== Phe-Asn ==

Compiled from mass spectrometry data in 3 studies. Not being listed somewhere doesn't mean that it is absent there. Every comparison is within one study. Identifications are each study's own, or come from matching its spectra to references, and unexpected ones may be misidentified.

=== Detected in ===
* liver (Homo sapiens)	1 study
* jejunum lumen (Homo sapiens)	1 study
* intestinal lumen (Homo sapiens)	1 study
* stool (Homo sapiens)	1 study